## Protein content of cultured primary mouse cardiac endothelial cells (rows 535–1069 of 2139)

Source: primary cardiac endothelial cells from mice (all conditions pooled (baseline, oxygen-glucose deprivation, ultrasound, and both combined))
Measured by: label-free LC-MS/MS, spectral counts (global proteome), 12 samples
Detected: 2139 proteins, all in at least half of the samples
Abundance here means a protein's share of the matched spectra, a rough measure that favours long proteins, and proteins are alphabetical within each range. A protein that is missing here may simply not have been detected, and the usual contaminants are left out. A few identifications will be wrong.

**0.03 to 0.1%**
Acaa1a, 3-ketoacyl-CoA thiolase A, peroxisomal
Acaa2, 3-ketoacyl-CoA thiolase, mitochondrial
Acadm, Medium-chain specific acyl-CoA dehydrogenase, mitochondrial
Acat2, Acetyl-CoA acetyltransferase, cytosolic
Acot9, Acyl-coenzyme A thioesterase 9, mitochondrial
Add1, Alpha-adducin
Adsl, Adenylosuccinate lyase
Afdn, Afadin
Ahcyl1, S-adenosylhomocysteine hydrolase-like protein 1
Aimp1, Aminoacyl tRNA synthase complex-interacting multifunctional protein 1
Anxa11, Annexin A11
Anxa7, Annexin A7
Ap2b1, AP-2 complex subunit beta
Apoe, Apolipoprotein E
Arpc2, Actin-related protein 2/3 complex subunit 2
Asph, Aspartyl/asparaginyl beta-hydroxylase
Atl3, Atlastin-3
Atp5pf, ATP synthase peripheral stalk subunit F6, mitochondrial
Atp6v1b2, V-type proton ATPase subunit B, brain isoform
Atp6v1e1, V-type proton ATPase subunit E 1
Atxn2l, Ataxin-2-like protein
Blvra, Biliverdin reductase A
Cacybp, Calcyclin-binding protein
Caprin1, Caprin-1
Capza2, F-actin-capping protein subunit alpha-2
Cav1, Caveolin-1
Cbx3, Chromobox protein homolog 3
Cd2ap, CD2-associated protein
Cemip, Cell migration-inducing and hyaluronan-binding protein
Chchd3, MICOS complex subunit Mic19
Ckap5, Cytoskeleton-associated protein 5
Ckb, Creatine kinase B-type
Clint1, Clathrin interactor 1
Clip1, CAP-Gly domain-containing linker protein 1
Cnn2, Calponin-2
Cnpy4, Protein canopy homolog 4
Comt, Catechol O-methyltransferase
Crip2, Cysteine-rich protein 2
Cse1l, Exportin-2
Ctla2b, Protein CTLA-2-beta
Cyfip1, Cytoplasmic FMR1-interacting protein 1
Dbnl, Drebrin-like protein
Ddost, Dolichyl-diphosphooligosaccharide--protein glycosyltransferase 48 kDa subunit
Ddx19a, ATP-dependent RNA helicase DDX19A
Dglucy, D-glutamate cyclase, mitochondrial
Dnajc10, DnaJ homolog subfamily C member 10
Dnajc3, DnaJ homolog subfamily C member 3
Dpp3, Dipeptidyl peptidase 3
Dync1li2, Cytoplasmic dynein 1 light intermediate chain 2
Eef1b, Elongation factor 1-beta
Eif1ax, Eukaryotic translation initiation factor 1A, X-chromosomal
Eif3g, Eukaryotic translation initiation factor 3 subunit G
Eif3h, Eukaryotic translation initiation factor 3 subunit H
Eif3i, Eukaryotic translation initiation factor 3 subunit I
Eif3j1/Eif3j2, Eukaryotic translation initiation factor 3 subunit J-A
Eif3l, Eukaryotic translation initiation factor 3 subunit L
Eif4a3, Eukaryotic initiation factor 4A-III
Eif5, Eukaryotic translation initiation factor 5
Elavl1, ELAV-like protein 1
Entpd1, Ectonucleoside triphosphate diphosphohydrolase 1
Etfa, Electron transfer flavoprotein subunit alpha, mitochondrial
Fam114a1, Protein Noxp20
FAM120A, Constitutive coactivator of PPAR-gamma-like protein 1
Filip1l, Filamin A-interacting protein 1-like
Fkbp4, Peptidyl-prolyl cis-trans isomerase FKBP4
Fkbp9, Peptidyl-prolyl cis-trans isomerase FKBP9
Flnc, Filamin-C
Fmr1, Fragile X messenger ribonucleoprotein 1
Fus, RNA-binding protein FUS
Gart, Trifunctional purine biosynthetic protein adenosine-3
Gls, Glutaminase kidney isoform, mitochondrial
Gmfb, Glia maturation factor beta
Gnaq, Guanine nucleotide-binding protein G(q) subunit alpha
Gns, N-acetylglucosamine-6-sulfatase
Golim4, Golgi integral membrane protein 4
Gorasp2, Golgi reassembly-stacking protein 2
H6pd, GDH/6PGL endoplasmic bifunctional protein
Hcls1, Hematopoietic lineage cell-specific protein
Hint1, Adenosine 5'-monophosphoramidase HINT1
Hk1, Hexokinase-1
Hmga1, High mobility group protein HMG-I/HMG-Y
Hmgn1, Non-histone chromosomal protein HMG-14
Hmgn3, High mobility group nucleosome-binding domain-containing protein 3
Hmox2, Heme oxygenase 2
Hnrnpf, Heterogeneous nuclear ribonucleoprotein F
Hnrnpul2, Heterogeneous nuclear ribonucleoprotein U-like protein 2
Hook3, Protein Hook homolog 3
Hp1bp3, Heterochromatin protein 1-binding protein 3
Hsd17b12, Very-long-chain 3-oxoacyl-CoA reductase
Hsd17b4, Peroxisomal multifunctional enzyme type 2
Hspa12b, Heat shock 70 kDa protein 12B
Hspa1a/Hspa1b, Heat shock 70 kDa protein 1A
Impdh2, Inosine-5'-monophosphate dehydrogenase 2
Kars1, Lysine--tRNA ligase
Khdrbs1, KH domain-containing, RNA-binding, signal transduction-associated protein 1
Klc1, Kinesin light chain 1
Lap3, Cytosol aminopeptidase
Lars1, Leucine--tRNA ligase, cytoplasmic
Lrpap1, Alpha-2-macroglobulin receptor-associated protein
Lrpprc, Leucine-rich PPR motif-containing protein, mitochondrial
Lta4h, Leukotriene A-4 hydrolase
Magohb/Magoh, Protein mago nashi homolog 2
Man2a1, Alpha-mannosidase 2
Manf, Mesencephalic astrocyte-derived neurotrophic factor
Map1b, Microtubule-associated protein 1B
Map2k1, Dual specificity mitogen-activated protein kinase kinase 1
Map7d1, MAP7 domain-containing protein 1
Mapk1, Mitogen-activated protein kinase 1
Marcksl1, MARCKS-related protein
Mat2a, S-adenosylmethionine synthase isoform type-2
Mcm4, DNA replication licensing factor MCM4
Mcm7, DNA replication licensing factor MCM7
Mcu, Calcium uniporter protein, mitochondrial
Mesd, LRP chaperone MESD
Mical2, [F-actin]-monooxygenase MICAL2
Mmrn2, Multimerin-2
Myef2, Myelin expression factor 2
Myo18a, Unconventional myosin-XVIIIa
Naa15, N-alpha-acetyltransferase 15, NatA auxiliary subunit
Nap1l4, Nucleosome assembly protein 1-like 4
Ndufa10, NADH dehydrogenase [ubiquinone] 1 alpha subcomplex subunit 10, mitochondrial
Nherf1, Na(+)/H(+) exchange regulatory cofactor NHE-RF1
NIBAN_MOUSE, Protein Niban {ECO:0000303
Nme1, Nucleoside diphosphate kinase A
Nnt, NAD(P) transhydrogenase, mitochondrial
Nomo1, BOS complex subunit NOMO1
Nop56, Nucleolar protein 56
Nop58, Nucleolar protein 58
Nsfl1c, NSFL1 cofactor p47
Nt5c, 5'(3')-deoxyribonucleotidase, cytosolic type
Nucks1, Nuclear ubiquitous casein and cyclin-dependent kinase substrate 1
Otub1, Ubiquitin thioesterase OTUB1
P4ha2, Prolyl 4-hydroxylase subunit alpha-2
Pacsin2, Protein kinase C and casein kinase substrate in neurons protein 2
Pafah1b2, Platelet-activating factor acetylhydrolase IB subunit alpha2
Pcyt1a, Choline-phosphate cytidylyltransferase A
Pdha1, Pyruvate dehydrogenase E1 component subunit alpha, somatic form, mitochondrial
Pdhb, Pyruvate dehydrogenase E1 component subunit beta, mitochondrial
Pdlim7, PDZ and LIM domain protein 7
Pls3, Plastin-3
Pmm2, Phosphomannomutase 2
Ppfibp1, Liprin-beta-1
Ppm1f, Protein phosphatase 1F
Ppm1g, Protein phosphatase 1G
Ppp1ca, Serine/threonine-protein phosphatase PP1-alpha catalytic subunit
Prep, Prolyl endopeptidase
Prkaca, cAMP-dependent protein kinase catalytic subunit alpha
Prpsap1, Phosphoribosyl pyrophosphate synthase-associated protein 1
Psip1, PC4 and SFRS1-interacting protein
Psmd4, 26S proteasome non-ATPase regulatory subunit 4
Psmd5, 26S proteasome non-ATPase regulatory subunit 5
Ptbp3, Polypyrimidine tract-binding protein 3
Ptk7, Inactive tyrosine-protein kinase 7
Rab11a, Ras-related protein Rab-11A
Rab14, Ras-related protein Rab-14
Rab5c, Ras-related protein Rab-5C
Rac1/Rac2, Ras-related C3 botulinum toxin substrate 1
Rai14, Ankycorbin
Rala, Ras-related protein Ral-A
Rhoc, Rho-related GTP-binding protein RhoC
Rpl11, Large ribosomal subunit protein uL5
Rpl12, Large ribosomal subunit protein uL11
Rpl18, Large ribosomal subunit protein eL18
Rpl22l1, Ribosomal protein eL22-like 1
Rpl24, Large ribosomal subunit protein eL24
Rpl29, Large ribosomal subunit protein eL29
Rpl32, Large ribosomal subunit protein eL32
Rpl35a, Large ribosomal subunit protein eL33
Rps12, Small ribosomal subunit protein eS12
Rps20, Small ribosomal subunit protein uS10
Rps25, Small ribosomal subunit protein eS25
Rsu1, Ras suppressor protein 1
Ruvbl1, RuvB-like 1
S100a11, Protein S100-A11
Sacm1l, Phosphatidylinositol-3-phosphatase SAC1
Sae1, SUMO-activating enzyme subunit 1
Safb, Scaffold attachment factor B1
Scfd1, Sec1 family domain-containing protein 1
Set, Protein SET
Sf1, Splicing factor 1
Sf3b3, Splicing factor 3B subunit 3
Sh3glb1, Endophilin-B1
Sh3glb2, Endophilin-B2
Slc39a7, Zinc transporter SLC39A7
Smc3, Structural maintenance of chromosomes protein 3
Snap23, Synaptosomal-associated protein 23
Snx3, Sorting nexin-3
Srpra, Signal recognition particle receptor subunit alpha
Srprb, Signal recognition particle receptor subunit beta
Srrt, Serrate RNA effector molecule homolog
Srsf1, Serine/arginine-rich splicing factor 1
Srsf2, Serine/arginine-rich splicing factor 2
Srsf3, Serine/arginine-rich splicing factor 3
Ssb, Lupus La protein homolog
Ssr4, Translocon-associated protein subunit delta
St13, Hsc70-interacting protein
Stab1, Stabilin-1
Stoml2, Stomatin-like protein 2, mitochondrial
Strap, Serine-threonine kinase receptor-associated protein
Suclg1, Succinate--CoA ligase [ADP/GDP-forming] subunit alpha, mitochondrial
Supt16h, FACT complex subunit SPT16
Supt5h, Transcription elongation factor SPT5
Syncrip, Heterogeneous nuclear ribonucleoprotein Q
Tars1, Threonine--tRNA ligase 1, cytoplasmic
Tbca, Tubulin-specific chaperone A
Tinagl1, Tubulointerstitial nephritis antigen-like
Tma7, Translation machinery-associated protein 7
Tnpo1, Transportin-1
Tor1aip1, Torsin-1A-interacting protein 1
Tpd52l2, Tumor protein D54
Trim25, E3 ubiquitin/ISG15 ligase TRIM25
Triobp, TRIO and F-actin-binding protein
Ttll12, Tubulin--tyrosine ligase-like protein 12
Tubb2a, Tubulin beta-2A chain
Txlna, Alpha-taxilin
Txnl1, Thioredoxin-like protein 1
Uap1l1, UDP-N-acetylhexosamine pyrophosphorylase-like protein 1
Ubxn1, UBX domain-containing protein 1
Uggt1, UDP-glucose:glycoprotein glucosyltransferase 1
Uqcrc1, Cytochrome b-c1 complex subunit 1, mitochondrial
Usp14, Ubiquitin carboxyl-terminal hydrolase 14
Usp9x, Ubiquitin carboxyl-terminal hydrolase 9X
Vdac3, Non-selective voltage-gated ion channel VDAC3
Vps35, Vacuolar protein sorting-associated protein 35
Wars1, Tryptophan--tRNA ligase, cytoplasmic
Ybx3, Y-box-binding protein 3
Ywhag, 14-3-3 protein gamma

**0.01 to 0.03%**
Abhd12, Lysophosphatidylserine lipase ABHD12
Abi1/Abi2, Abl interactor 1
Acads, Short-chain specific acyl-CoA dehydrogenase, mitochondrial
Acadsb, Short/branched chain specific acyl-CoA dehydrogenase, mitochondrial
Acin1, Apoptotic chromatin condensation inducer in the nucleus
Acsf2, Medium-chain acyl-CoA ligase ACSF2, mitochondrial
Actn4, Alpha-actinin-4
Adss2, Adenylosuccinate synthetase isozyme 2
Ahsa1, Activator of 90 kDa heat shock protein ATPase homolog 1
Aimp2, Aminoacyl tRNA synthase complex-interacting multifunctional protein 2
Akr1a1, Aldo-keto reductase family 1 member A1
Akr1b1, Aldo-keto reductase family 1 member B1
Akr7a2, Aflatoxin B1 aldehyde reductase member 2
Akt1, RAC-alpha serine/threonine-protein kinase
Ankfy1, Rabankyrin-5
Anxa1, Annexin A1
Ap1m1, AP-1 complex subunit mu-1
Ap3b1, AP-3 complex subunit beta-1
Apex1, DNA repair nuclease/redox regulator APEX1
Api5, Apoptosis inhibitor 5
Arhgap17, Rho GTPase-activating protein 17
Arhgef2, Rho guanine nucleotide exchange factor 2
Arhgef7, Rho guanine nucleotide exchange factor 7
Arl6ip5, PRA1 family protein 3
Arpc3, Actin-related protein 2/3 complex subunit 3
Arpc4, Actin-related protein 2/3 complex subunit 4
Arpp19, cAMP-regulated phosphoprotein 19
Arrb1, Beta-arrestin-1
ASNA_MOUSE
Atg3, Ubiquitin-like-conjugating enzyme ATG3
Atox1, Copper transport protein ATOX1
Atp5f1c, ATP synthase F(1) complex subunit gamma, mitochondrial
Atp5f1d, ATP synthase F(1) complex subunit delta, mitochondrial
Atp5f1e, ATP synthase F(1) complex subunit epsilon, mitochondrial
Atp5me, ATP synthase F(0) complex subunit e, mitochondrial
Atp6v1c1, V-type proton ATPase subunit C 1
Bag3, BAG family molecular chaperone regulator 3
Bag6, Large proline-rich protein BAG6
Bcar1, Breast cancer anti-estrogen resistance protein 1
Bicd2, Protein bicaudal D homolog 2
Bola2, BolA-like protein 2
Btf3, Transcription factor BTF3
C1qbp, Complement component 1 Q subcomponent-binding protein, mitochondrial
Cad, Multifunctional protein CAD
Calr, Calreticulin
Camk2d, Calcium/calmodulin-dependent protein kinase type II subunit delta
Capg, Macrophage-capping protein
Capza1, F-actin-capping protein subunit alpha-1
Capzb, F-actin-capping protein subunit beta
Casp3, Caspase-3
Cat, Catalase
Cbr3, Carbonyl reductase [NADPH] 3
Cbx1, Chromobox protein homolog 1
Cbx5, Chromobox protein homolog 5
Cd99, CD99 antigen
Cers2, Ceramide synthase 2
Chmp4b, Charged multivesicular body protein 4b
Chordc1, Cysteine and histidine-rich domain-containing protein 1
Clasp1, CLIP-associating protein 1
Clu, Clusterin
CMC1_MOUSE, Calcium-binding mitochondrial carrier protein Aralar1
Cnpy2, Protein canopy homolog 2
Col4a1, Collagen alpha-1(IV) chain
Cops2, COP9 signalosome complex subunit 2
Cops4, COP9 signalosome complex subunit 4
Copz1, Coatomer subunit zeta-1
Cox6a1, Cytochrome c oxidase subunit 6A1, mitochondrial
Cox6c, Cytochrome c oxidase subunit 6C
Creld2, Protein disulfide isomerase Creld2
Crtap, Cartilage-associated protein
Csad, Cysteine sulfinic acid decarboxylase
Csde1, Cold shock domain-containing protein E1
Cul3, Cullin-3
Cul4b, Cullin-4B
Cul5, Cullin-5
Cyc1, Cytochrome c1, heme protein, mitochondrial
Dab2, Disabled homolog 2
Dap, Death-associated protein 1
Ddx46, Probable ATP-dependent RNA helicase DDX46
DDX58_MOUSE, Probable ATP-dependent RNA helicase DDX58
Dnajb11, DnaJ homolog subfamily B member 11
Dnajc1, DnaJ homolog subfamily C member 1
Dpy30, Protein dpy-30 homolog
Dusp3, Dual specificity protein phosphatase 3
Ecpas, Proteasome adapter and scaffold protein ECM29
Edc4, Enhancer of mRNA-decapping protein 4
Eftud2, 116 kDa U5 small nuclear ribonucleoprotein component
Ehd4, EH domain-containing protein 4
Eif1, Eukaryotic translation initiation factor 1
Eif2a, Eukaryotic translation initiation factor 2A
Eif2s2, Eukaryotic translation initiation factor 2 subunit 2
Eif2s3x, Eukaryotic translation initiation factor 2 subunit 3, X-linked
Eif3f, Eukaryotic translation initiation factor 3 subunit F
Eif4e, Eukaryotic translation initiation factor 4E
Eif4g2, Eukaryotic translation initiation factor 4 gamma 2
Elob, Elongin-B
Emc1, ER membrane protein complex subunit 1
Emd, Emerin
Eml2, Echinoderm microtubule-associated protein-like 2
Eng, Endoglin
Erc1, ELKS/Rab6-interacting/CAST family member 1
Erp44, Endoplasmic reticulum resident protein 44
Esyt2, Extended synaptotagmin-2
Etf1, Eukaryotic peptide chain release factor subunit 1
Exoc8, Exocyst complex component 8
Faf2, FAS-associated factor 2
Fam114a2, Protein FAM114A2
Farsa, Phenylalanine--tRNA ligase alpha subunit
Farsb, Phenylalanine--tRNA ligase beta subunit
Fdps, Farnesyl pyrophosphate synthase
Fh, Fumarate hydratase, mitochondrial
Fkbp5, Peptidyl-prolyl cis-trans isomerase FKBP5
Fstl1, Follistatin-related protein 1
Fubp1, Far upstream element-binding protein 1
Fxr2, RNA-binding protein FXR2
Gaa, Lysosomal alpha-glucosidase
Gdi1, Rab GDP dissociation inhibitor alpha
Gfpt2, Glutamine--fructose-6-phosphate aminotransferase [isomerizing] 2
Git1, ARF GTPase-activating protein GIT1
Glg1, Golgi apparatus protein 1
Gnas, Guanine nucleotide-binding protein G(s) subunit alpha isoforms XLas
Golga5, Golgin subfamily A member 5
Golph3, Golgi phosphoprotein 3
Gpd1l, Glycerol-3-phosphate dehydrogenase 1-like protein
Gpd2, Glycerol-3-phosphate dehydrogenase, mitochondrial
Gpm6a, Neuronal membrane glycoprotein M6-a
Gstm2, Glutathione S-transferase Mu 2
Gtf2f1, General transcription factor IIF subunit 1
H1-3, Histone H1.3
Hadh, Hydroxyacyl-coenzyme A dehydrogenase, mitochondrial
Hip1, Huntingtin-interacting protein 1
Hnrnpc, Heterogeneous nuclear ribonucleoproteins C1/C2
Hnrnph2, Heterogeneous nuclear ribonucleoprotein H2
Hsd17b10, 3-hydroxyacyl-CoA dehydrogenase type-2
Hsd17b7, 3-keto-steroid reductase/17-beta-hydroxysteroid dehydrogenase 7
Huwe1, E3 ubiquitin-protein ligase HUWE1
Iars1, Isoleucine--tRNA ligase, cytoplasmic
Iars2, Isoleucine--tRNA ligase, mitochondrial
Icam1, Intercellular adhesion molecule 1
Ifitm3, Interferon-induced transmembrane protein 3
Ikbip, Inhibitor of nuclear factor kappa-B kinase-interacting protein
Ilf3, Interleukin enhancer-binding factor 3
Ilk, Scaffold protein ILK
Inf2, Inverted formin-2
Ipo7, Importin-7
Ipo9, Importin-9
Irgm1, Immunity-related GTPase family M protein 1
Itga5, Integrin alpha-5
Itpr3, Inositol 1,4,5-trisphosphate-gated calcium channel ITPR3
Itsn1, Intersectin-1
Jpt2, Jupiter microtubule associated homolog 2
Lamb1, Laminin subunit beta-1
Lamp2, Lysosome-associated membrane glycoprotein 2
Larp1, La-related protein 1
Lmnb2, Lamin-B2
Lonp1, Lon protease homolog, mitochondrial
Lrrc47, Leucine-rich repeat-containing protein 47
Luc7l2, Putative RNA-binding protein Luc7-like 2
Macroh2a1, Core histone macro-H2A.1
Map1s, Microtubule-associated protein 1S
Mcm2, DNA replication licensing factor MCM2
Mcm3, DNA replication licensing factor MCM3
Mcm6, DNA replication licensing factor MCM6
MIA3_MOUSE, Melanoma inhibitory activity protein 3
Mpp1, 55 kDa erythrocyte membrane protein
Mri1, Methylthioribose-1-phosphate isomerase
Mtco2, Cytochrome c oxidase subunit 2
Mthfd1l, Monofunctional C1-tetrahydrofolate synthase, mitochondrial
Myh11, Myosin-11
Myo1d, Unconventional myosin-Id
Naa50, N-alpha-acetyltransferase 50
Napa/Napb, Alpha-soluble NSF attachment protein
Nasp, Nuclear autoantigenic sperm protein
Nckap1, Nck-associated protein 1
Ncln, BOS complex subunit NCLN
Ndufa9, NADH dehydrogenase [ubiquinone] 1 alpha subcomplex subunit 9, mitochondrial
Ndufb9, NADH dehydrogenase [ubiquinone] 1 beta subcomplex subunit 9
Ndufs1, NADH-ubiquinone oxidoreductase 75 kDa subunit, mitochondrial
Ndufs2, NADH dehydrogenase [ubiquinone] iron-sulfur protein 2, mitochondrial
Ndufs6, NADH dehydrogenase [ubiquinone] iron-sulfur protein 6, mitochondrial
Ndufv1, NADH dehydrogenase [ubiquinone] flavoprotein 1, mitochondrial
Nedd8, Ubiquitin-like protein NEDD8
Nhlrc2, NHL repeat-containing protein 2
Nid1, Nidogen-1
Nmt1, Glycylpeptide N-tetradecanoyltransferase 1
Nploc4, Nuclear protein localization protein 4 homolog
Nudt21, Cleavage and polyadenylation specificity factor subunit 5
Nxn, Nucleoredoxin
Ola1, Obg-like ATPase 1
Opa1, Dynamin-like GTPase OPA1, mitochondrial
Ost4, Dolichyl-diphosphooligosaccharide--protein glycosyltransferase subunit 4
Pawr, PRKC apoptosis WT1 regulator protein
Pcnp, PEST proteolytic signal-containing nuclear protein
Peak1, Inactive tyrosine-protein kinase PEAK1
Pecam1, Platelet endothelial cell adhesion molecule
Pfkl, ATP-dependent 6-phosphofructokinase, liver type
Pfkp, ATP-dependent 6-phosphofructokinase, platelet type
Pgls, 6-phosphogluconolactonase
Pgm3, Phosphoacetylglucosamine mutase
Picalm, Phosphatidylinositol-binding clathrin assembly protein
Pin1, Peptidyl-prolyl cis-trans isomerase NIMA-interacting 1
Pitpna, Phosphatidylinositol transfer protein alpha isoform
Pitpnb, Phosphatidylinositol transfer protein beta isoform
Plcb3, 1-phosphatidylinositol 4,5-bisphosphate phosphodiesterase beta-3
Pmpca, Mitochondrial-processing peptidase subunit alpha
Pnn, Pinin
Polr2b, DNA-directed RNA polymerase II subunit RPB2
Ppp1r11, E3 ubiquitin-protein ligase PPP1R11
Ppp1r12c, Protein phosphatase 1 regulatory subunit 12C
Ppp1r14b, Protein phosphatase 1 regulatory subunit 14B
Ppp1r2, Protein phosphatase inhibitor 2
Ppp2ca/Ppp2cb, Serine/threonine-protein phosphatase 2A catalytic subunit alpha isoform
Prdx3, Thioredoxin-dependent peroxide reductase, mitochondrial
Prmt1, Protein arginine N-methyltransferase 1
PRP4B_MOUSE, Serine/threonine-protein kinase PRP4 homolog
Prps1, Ribose-phosphate pyrophosphokinase 1
Psat1, Phosphoserine aminotransferase
Psma1, Proteasome subunit alpha type-1
Psmd14, 26S proteasome non-ATPase regulatory subunit 14
Psme2, Proteasome activator complex subunit 2
Ptprb, Receptor-type tyrosine-protein phosphatase beta
Pxn, Paxillin
Pycr2, Pyrroline-5-carboxylate reductase 2
Rab10, Ras-related protein Rab-10
Rab18, Ras-related protein Rab-18
Rab5a, Ras-related protein Rab-5A
Rab6a/Rab6b, Ras-related protein Rab-6A
Ralb, Ras-related protein Ral-B
Raly, RNA-binding protein Raly
Ranbp2, E3 SUMO-protein ligase RanBP2
Rbm8a, RNA-binding protein 8A
Rcc2, Protein RCC2
Rnf213, E3 ubiquitin-protein ligase RNF213
Rnpep, Aminopeptidase B
Rnps1, RNA-binding protein with serine-rich domain 1
Rpl27a, Large ribosomal subunit protein uL15
Rpl30, Large ribosomal subunit protein eL30
Rpl34, Large ribosomal subunit protein eL34
Rpl36, Large ribosomal subunit protein eL36
Rps27, Small ribosomal subunit protein eS27
Rps27a, Ubiquitin-ribosomal protein eS31 fusion protein
Rps27l, Small ribosomal subunit protein eS27-like
Rsl1d1, Ribosomal L1 domain-containing protein 1
RTRAF, RNA transcription, translation and transport factor protein
Ruvbl2, RuvB-like 2
Sap18, Histone deacetylase complex subunit SAP18
Scoc, Short coiled-coil protein
Sdhb, Succinate dehydrogenase [ubiquinone] iron-sulfur subunit, mitochondrial
Sec23b, Protein transport protein Sec23B
Sec61a1, Protein transport protein Sec61 subunit alpha isoform 1
Sec62, Translocation protein SEC62
Selenof, Selenoprotein F
Septin10, Septin-10
Sf3a1, Splicing factor 3A subunit 1
Sh3gl1, Endophilin-A2
Sltm, SAFB-like transcription modulator
Smarca5, SWI/SNF-related matrix-associated actin-dependent regulator of chromatin subfamily A member 5
Smc1a, Structural maintenance of chromosomes protein 1A
Smc4, Structural maintenance of chromosomes protein 4
Snx12, Sorting nexin-12
Snx9, Sorting nexin-9
Sorbs3, Vinexin
Sparc, SPARC
Spats2, Spermatogenesis-associated serine-rich protein 2
Spcs2, Signal peptidase complex subunit 2
Sra1, Steroid receptor RNA activator 1
Sri, Sorcin
Srm, Spermidine synthase
Srp68, Signal recognition particle subunit SRP68
Srrm2, Serine/arginine repetitive matrix protein 2
Srsf5, Serine/arginine-rich splicing factor 5
Srsf6, Serine/arginine-rich splicing factor 6
Srsf7, Serine/arginine-rich splicing factor 7
Ssr3, Translocon-associated protein subunit gamma
Stt3a, Dolichyl-diphosphooligosaccharide--protein glycosyltransferase subunit STT3A
Stt3b, Dolichyl-diphosphooligosaccharide--protein glycosyltransferase subunit STT3B
Stub1, E3 ubiquitin-protein ligase CHIP
Stx4, Syntaxin-4
Stxbp1, Syntaxin-binding protein 1
Sugt1, Protein SGT1 homolog
Sun2, SUN domain-containing protein 2
SYHC_MOUSE, Histidine--tRNA ligase, cytoplasmic
Syne2, Nesprin-2
Tcerg1, Transcription elongation regulator 1
Tecr, Very-long-chain enoyl-CoA reductase
Tes, Testin
Thy1, Thy-1 membrane glycoprotein
Tm9sf3, Transmembrane 9 superfamily member 3
Tmed4, Transmembrane emp24 domain-containing protein 4
Tmtc3, Protein O-mannosyl-transferase TMTC3
Tmx3, Protein disulfide-isomerase TMX3
Tomm70, Mitochondrial import receptor subunit TOM70
Top2b, DNA topoisomerase 2-beta
Tpd52, Tumor protein D52
Tra2b, Transformer-2 protein homolog beta
Tubb1, Tubulin beta-1 chain
Tubb3, Tubulin beta-3 chain
Tubb4a, Tubulin beta-4A chain
Uchl1, Ubiquitin carboxyl-terminal hydrolase isozyme L1
Uqcrb, Cytochrome b-c1 complex subunit 7
Vapa, Vesicle-associated membrane protein-associated protein A
Vapb, Vesicle-associated membrane protein-associated protein B
Vdac1, Non-selective voltage-gated ion channel VDAC1
Vps28, Vacuolar protein sorting-associated protein 28 homolog
Wasf2, Actin-binding protein WASF2
Wnk1, Serine/threonine-protein kinase WNK1
Yap1, Transcriptional coactivator YAP1
Ywhae, 14-3-3 protein epsilon